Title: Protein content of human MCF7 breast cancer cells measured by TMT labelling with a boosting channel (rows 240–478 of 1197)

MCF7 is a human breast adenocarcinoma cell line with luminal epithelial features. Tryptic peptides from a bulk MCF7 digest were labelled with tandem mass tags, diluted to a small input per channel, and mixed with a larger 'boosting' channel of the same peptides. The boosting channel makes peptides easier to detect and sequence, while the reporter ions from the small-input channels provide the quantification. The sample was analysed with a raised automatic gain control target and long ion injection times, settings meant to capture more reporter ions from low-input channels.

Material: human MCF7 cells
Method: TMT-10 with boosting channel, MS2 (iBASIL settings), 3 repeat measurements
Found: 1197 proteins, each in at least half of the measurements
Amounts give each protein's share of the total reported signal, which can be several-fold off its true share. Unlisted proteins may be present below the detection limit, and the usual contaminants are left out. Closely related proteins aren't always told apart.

ERH (Enhancer of rudimentary homolog): 1100 ppm; PTGES3 (Prostaglandin E synthase 3): 1100 ppm; DLST (Dihydrolipoyllysine-residue succinyltransferase component of 2-oxoglutarate dehydrogenase complex, mitochondrial): 1100 ppm; PPP2R1A (Serine/threonine-protein phosphatase 2A 65 kDa regulatory subunit A alpha isoform): 1100 ppm; HMGB2 (High mobility group protein B2): 1100 ppm; SEC22B (Vesicle-trafficking protein SEC22b): 1100 ppm; RPL11 (Large ribosomal subunit protein uL5): 1100 ppm; RAB2A/RAB2B (Ras-related protein Rab-2A): 1100 ppm; EEF1B2 (Elongation factor 1-beta): 1100 ppm; NQO1 (NAD(P)H dehydrogenase [quinone] 1): 1100 ppm; PDCD6IP (Programmed cell death 6-interacting protein): 1100 ppm; RPL8 (Large ribosomal subunit protein uL2): 1100 ppm; PRKCSH (Glucosidase 2 subunit beta): 1100 ppm.
PHB1 (Prohibitin 1): 1100 ppm; RPLP2 (Large ribosomal subunit protein P2): 1100 ppm; NOG1_HUMAN (Nucleolar GTP-binding protein 1): 1100 ppm; PFKL (ATP-dependent 6-phosphofructokinase, liver type): 1100 ppm; NOLC1 (Nucleolar and coiled-body phosphoprotein 1): 1100 ppm; U2AF2 (Splicing factor U2AF 65 kDa subunit): 1100 ppm; HNRNPR (Heterogeneous nuclear ribonucleoprotein R): 1100 ppm; EIF3B (Eukaryotic translation initiation factor 3 subunit B): 1000 ppm; PPA1 (Inorganic pyrophosphatase): 1000 ppm; AGR2 (Anterior gradient protein 2 homolog): 1000 ppm; XRCC5 (X-ray repair cross-complementing protein 5): 1000 ppm; PDIA6 (Protein disulfide-isomerase A6): 1000 ppm; PSMA3 (Proteasome subunit alpha type-3): 1000 ppm.
EIF4B (Eukaryotic translation initiation factor 4B): 1000 ppm; SET/SETSIP (Protein SET): 1000 ppm; RPS25 (Small ribosomal subunit protein eS25): 1000 ppm; MPCP_HUMAN (Phosphate carrier protein, mitochondrial): 1000 ppm; LGALS3 (Galectin-3): 1000 ppm; RAC1/RAC3 (Ras-related C3 botulinum toxin substrate 1): 1000 ppm; PSMC6 (26S proteasome regulatory subunit 10B): 1000 ppm; HSPA4 (Heat shock 70 kDa protein 4): 1000 ppm; COPA (Coatomer subunit alpha): 1000 ppm; ELOB (Elongin-B): 1000 ppm; RPL10 (Large ribosomal subunit protein uL16): 1000 ppm; PSAP (Prosaposin): 1000 ppm; PCBP1 (Poly(rC)-binding protein 1): 990 ppm.
DHCR7 (7-dehydrocholesterol reductase): 990 ppm; EEF1D (Elongation factor 1-delta): 980 ppm; PRMT1 (Protein arginine N-methyltransferase 1): 970 ppm; NOP58 (Nucleolar protein 58): 970 ppm; PPP1CA/PPP1CC (Serine/threonine-protein phosphatase PP1-alpha catalytic subunit): 970 ppm; EIF3I (Eukaryotic translation initiation factor 3 subunit I): 960 ppm; ACTR3 (Actin-related protein 3): 960 ppm; CAP1 (Adenylyl cyclase-associated protein 1): 960 ppm; ATP5PD (ATP synthase peripheral stalk subunit d, mitochondrial): 960 ppm; ISOC1 (Isochorismatase domain-containing protein 1): 950 ppm; POR (NADPH--cytochrome P450 reductase): 950 ppm; HADHB (Trifunctional enzyme subunit beta, mitochondrial): 950 ppm; SRSF1 (Serine/arginine-rich splicing factor 1): 940 ppm.
CSDE1 (Cold shock domain-containing protein E1): 940 ppm; TMX1 (Thioredoxin-related transmembrane protein 1): 930 ppm; SERPINH1 (Serpin H1): 920 ppm; RPS18 (Small ribosomal subunit protein uS13): 920 ppm; PARK7 (Parkinson disease protein 7): 920 ppm; LMNB2 (Lamin-B2): 910 ppm; OTUB1 (Ubiquitin thioesterase OTUB1): 910 ppm; DDX17 (Probable ATP-dependent RNA helicase DDX17): 910 ppm; YWHAG (14-3-3 protein gamma): 910 ppm; RPSA (Small ribosomal subunit protein uS2): 910 ppm; CCDC47 (PAT complex subunit CCDC47): 910 ppm; EIF3C/EIF3CL (Eukaryotic translation initiation factor 3 subunit C): 910 ppm; GNB2/GNB4 (Guanine nucleotide-binding protein G(I)/G(S)/G(T) subunit beta-2): 900 ppm.
H1-0 (Histone H1.0): 900 ppm; RPL35 (Large ribosomal subunit protein uL29): 900 ppm; RPS27A (Ubiquitin-ribosomal protein eS31 fusion protein): 900 ppm; TMED9 (Transmembrane emp24 domain-containing protein 9): 890 ppm; MYOF (Myoferlin): 890 ppm; TPT1 (Translationally-controlled tumor protein): 890 ppm; ELAVL1 (ELAV-like protein 1): 890 ppm; RSL1D1 (Ribosomal L1 domain-containing protein 1): 890 ppm; AP1B1 (AP-1 complex subunit beta-1): 890 ppm; ACLY (ATP-citrate synthase): 890 ppm; YWHAB (14-3-3 protein beta/alpha): 890 ppm; PHGDH (D-3-phosphoglycerate dehydrogenase): 890 ppm; MYL6 (Myosin light polypeptide 6): 880 ppm.
ANXA7 (Annexin A7): 880 ppm; GSPT1 (Eukaryotic peptide chain release factor GTP-binding subunit ERF3A): 880 ppm; RPL21 (Large ribosomal subunit protein eL21): 880 ppm; S100A11 (Protein S100-A11): 880 ppm; COPB2 (Coatomer subunit beta'): 870 ppm; H1-10 (Histone H1.10): 870 ppm; CTNNA1 (Catenin alpha-1): 870 ppm; G3BP1 (Ras GTPase-activating protein-binding protein 1): 870 ppm; HNRNPF (Heterogeneous nuclear ribonucleoprotein F): 860 ppm; RBM28 (RNA-binding protein 28): 860 ppm; RPL14 (Large ribosomal subunit protein eL14): 860 ppm; HSPH1 (Heat shock protein 105 kDa): 850 ppm; GFRA1 (GDNF family receptor alpha-1): 850 ppm.
DECR1 (2,4-dienoyl-CoA reductase [(3E)-enoyl-CoA-producing], mitochondrial): 850 ppm; ACO2 (Aconitate hydratase, mitochondrial): 850 ppm; RAB11A/RAB11B (Ras-related protein Rab-11A): 850 ppm; SRP14 (Signal recognition particle 14 kDa protein): 850 ppm; RDX (Radixin): 850 ppm; PYGB (Glycogen phosphorylase, brain form): 840 ppm; RPL28 (Large ribosomal subunit protein eL28): 840 ppm; PAIRB_HUMAN (Plasminogen activator inhibitor 1 RNA-binding protein): 840 ppm; FUS (RNA-binding protein FUS): 840 ppm; RBBP7 (Histone-binding protein RBBP7): 840 ppm; RPL30 (Large ribosomal subunit protein eL30): 840 ppm; PSMA7 (Proteasome subunit alpha type-7): 840 ppm; NPEPPS (Puromycin-sensitive aminopeptidase): 840 ppm.
STMN1 (Stathmin): 840 ppm; SYHC_HUMAN (Histidine--tRNA ligase, cytoplasmic): 830 ppm; PARP1 (Poly [ADP-ribose] polymerase 1): 830 ppm; USP5 (Ubiquitin carboxyl-terminal hydrolase 5): 830 ppm; HNRNPA0 (Heterogeneous nuclear ribonucleoprotein A0): 830 ppm; RPL13 (Large ribosomal subunit protein eL13): 820 ppm; RPL35A (Large ribosomal subunit protein eL33): 820 ppm; TPD52L2 (Tumor protein D54): 820 ppm; FH (Fumarate hydratase, mitochondrial): 820 ppm; ARHGDIA (Rho GDP-dissociation inhibitor 1): 820 ppm; MCM7 (DNA replication licensing factor MCM7): 820 ppm; CDC42 (Cell division control protein 42 homolog): 820 ppm; SLC25A11 (Mitochondrial 2-oxoglutarate/malate carrier protein): 820 ppm.
HMGB3 (High mobility group protein B3): 820 ppm; RPS10 (Small ribosomal subunit protein eS10): 820 ppm; GLO1 (Lactoylglutathione lyase): 820 ppm; MYH14 (Myosin-14): 810 ppm; RPL17 (Large ribosomal subunit protein uL22): 810 ppm; DDX46 (Probable ATP-dependent RNA helicase DDX46): 810 ppm; PSMA1 (Proteasome subunit alpha type-1): 810 ppm; PSME1 (Proteasome activator complex subunit 1): 810 ppm; GARS1 (Glycine--tRNA ligase): 810 ppm; SEPTIN9 (Septin-9): 810 ppm; KIF5B (Kinesin-1 heavy chain): 800 ppm; SARNP (SAP domain-containing ribonucleoprotein): 800 ppm; CTTN (Src substrate cortactin): 800 ppm.
UBE2V1 (Ubiquitin-conjugating enzyme E2 variant 1): 800 ppm; CAPN1 (Calpain-1 catalytic subunit): 800 ppm; ECH1 (Delta(3,5)-Delta(2,4)-dienoyl-CoA isomerase, mitochondrial): 790 ppm; DHX15 (ATP-dependent RNA helicase DHX15): 790 ppm; PSMC2 (26S proteasome regulatory subunit 7): 790 ppm; TUBB (Tubulin beta chain): 790 ppm; CORO1B (Coronin-1B): 790 ppm; DDOST (Dolichyl-diphosphooligosaccharide--protein glycosyltransferase 48 kDa subunit): 790 ppm; MCM4 (DNA replication licensing factor MCM4): 790 ppm; NDUFA4 (Cytochrome c oxidase subunit NDUFA4): 790 ppm; BLVRA (Biliverdin reductase A): 790 ppm; STUB1 (E3 ubiquitin-protein ligase CHIP): 790 ppm; ETFA (Electron transfer flavoprotein subunit alpha, mitochondrial): 780 ppm.
CPNE3 (Copine-3): 780 ppm; ASS1 (Argininosuccinate synthase): 780 ppm; ANXA6 (Annexin A6): 780 ppm; MCM5 (DNA replication licensing factor MCM5): 780 ppm; RPL18 (Large ribosomal subunit protein eL18): 780 ppm; PSMC1 (26S proteasome regulatory subunit 4): 770 ppm; CHD4 (Chromodomain-helicase-DNA-binding protein 4): 760 ppm; KARS1 (Lysine--tRNA ligase): 760 ppm; EIF2S3/EIF2S3B (Eukaryotic translation initiation factor 2 subunit 3): 760 ppm; RPL31 (Large ribosomal subunit protein eL31): 760 ppm; PCK2 (Phosphoenolpyruvate carboxykinase [GTP], mitochondrial): 760 ppm; RPL19 (Large ribosomal subunit protein eL19): 760 ppm; RPS23 (Small ribosomal subunit protein uS12): 760 ppm.
HMGN1 (Non-histone chromosomal protein HMG-14): 750 ppm; SNRPD2 (Small nuclear ribonucleoprotein Sm D2): 740 ppm; ARL8B (ADP-ribosylation factor-like protein 8B): 740 ppm; SKP1 (S-phase kinase-associated protein 1): 740 ppm; RPL37A (Large ribosomal subunit protein eL43): 740 ppm; RAB18 (Ras-related protein Rab-18): 730 ppm; SNRNP70 (U1 small nuclear ribonucleoprotein 70 kDa): 730 ppm; RAB14 (Ras-related protein Rab-14): 730 ppm; SF3B2 (Splicing factor 3B subunit 2): 730 ppm; RPL27A (Large ribosomal subunit protein uL15): 730 ppm; COX7C (Cytochrome c oxidase subunit 7C, mitochondrial): 730 ppm; CCT5 (T-complex protein 1 subunit epsilon): 730 ppm; RPL9 (Large ribosomal subunit protein uL6): 730 ppm.
PUF60 (Poly(U)-binding-splicing factor PUF60): 730 ppm; RAB10 (Ras-related protein Rab-10): 720 ppm; PSMD13 (26S proteasome non-ATPase regulatory subunit 13): 720 ppm; CA2 (Carbonic anhydrase 2): 710 ppm; PCTL_HUMAN (PCTP-like protein): 710 ppm; RPL36 (Large ribosomal subunit protein eL36): 700 ppm; SLC3A2 (Amino acid transporter heavy chain SLC3A2): 700 ppm; CDK1 (Cyclin-dependent kinase 1): 700 ppm; RAB5C (Ras-related protein Rab-5C): 700 ppm; EIF5A/EIF5AL1 (Eukaryotic translation initiation factor 5A-1): 700 ppm; CALM_HUMAN (Calmodulin): 700 ppm; DKC1 (H/ACA ribonucleoprotein complex subunit DKC1): 700 ppm; AP2A1 (AP-2 complex subunit alpha-1): 690 ppm.
LAP3 (Cytosol aminopeptidase): 690 ppm; H3C15 (Histone H3.2): 690 ppm; MYL12A/MYL12B/MYL9 (Myosin regulatory light chain 12A): 690 ppm; LGALS1 (Galectin-1): 690 ppm; BAZ1B (Tyrosine-protein kinase BAZ1B): 690 ppm; ANXA4 (Annexin A4): 680 ppm; HSD17B10 (3-hydroxyacyl-CoA dehydrogenase type-2): 680 ppm; ETFB (Electron transfer flavoprotein subunit beta): 680 ppm; BLVRB (Flavin reductase (NADPH)): 680 ppm; RPS14 (Small ribosomal subunit protein uS11): 680 ppm; PRMT5 (Protein arginine N-methyltransferase 5): 680 ppm; SF3B3 (Splicing factor 3B subunit 3): 680 ppm; TXNDC5 (Thioredoxin domain-containing protein 5): 680 ppm.
MTA2 (Metastasis-associated protein MTA2): 680 ppm; IMPDH2 (Inosine-5'-monophosphate dehydrogenase 2): 670 ppm; COX5B (Cytochrome c oxidase subunit 5B, mitochondrial): 670 ppm; PPIF (Peptidyl-prolyl cis-trans isomerase F, mitochondrial): 670 ppm; JPT2 (Jupiter microtubule associated homolog 2): 670 ppm; ENSA/ARPP19 (Alpha-endosulfine): 670 ppm; KHDRBS1 (KH domain-containing, RNA-binding, signal transduction-associated protein 1): 660 ppm; DARS1 (Aspartate--tRNA ligase, cytoplasmic): 660 ppm; COX4I1 (Cytochrome c oxidase subunit 4 isoform 1, mitochondrial): 660 ppm; RHOC (Rho-related GTP-binding protein RhoC): 660 ppm; TECR (Very-long-chain enoyl-CoA reductase): 660 ppm; ANXA5 (Annexin A5): 650 ppm; AHSA1 (Activator of 90 kDa heat shock protein ATPase homolog 1): 650 ppm.
CYCS (Cytochrome c): 650 ppm; EEF1A2 (Elongation factor 1-alpha 2): 650 ppm; CBX5 (Chromobox protein homolog 5): 650 ppm; PSMD6 (26S proteasome non-ATPase regulatory subunit 6): 650 ppm; MCM6 (DNA replication licensing factor MCM6): 650 ppm; SF3B1 (Splicing factor 3B subunit 1): 650 ppm; NUDC (Nuclear migration protein nudC): 640 ppm; GMPS (GMP synthase [glutamine-hydrolyzing]): 640 ppm; DIABLO (Diablo IAP-binding mitochondrial protein): 630 ppm; TARS1 (Threonine--tRNA ligase 1, cytoplasmic): 630 ppm; TFAM (Transcription factor A, mitochondrial): 630 ppm; ACTN1 (Alpha-actinin-1): 630 ppm; NAA15 (N-alpha-acetyltransferase 15, NatA auxiliary subunit): 630 ppm.
MIF (Macrophage migration inhibitory factor): 630 ppm; ALYREF (THO complex subunit 4): 620 ppm; CAPZB (F-actin-capping protein subunit beta): 620 ppm; FBL (rRNA 2'-O-methyltransferase fibrillarin): 620 ppm; RCC2 (Protein RCC2): 620 ppm; PRDX3 (Thioredoxin-dependent peroxide reductase, mitochondrial): 620 ppm; CAPRIN1 (Caprin-1): 620 ppm; PSMB3 (Proteasome subunit beta type-3): 620 ppm; HNRNPH3 (Heterogeneous nuclear ribonucleoprotein H3): 620 ppm; CAPNS1 (Calpain small subunit 1): 620 ppm; YARS1 (Tyrosine--tRNA ligase, cytoplasmic): 610 ppm; SRSF6 (Serine/arginine-rich splicing factor 6): 610 ppm; FEN1 (Flap endonuclease 1): 610 ppm.
SLIRP (SRA stem-loop-interacting RNA-binding protein, mitochondrial): 610 ppm; PGRMC1 (Membrane-associated progesterone receptor component 1): 610 ppm; GOT2 (Aspartate aminotransferase, mitochondrial): 610 ppm; GGCT (Gamma-glutamylcyclotransferase): 610 ppm; AK2 (Adenylate kinase 2, mitochondrial): 610 ppm.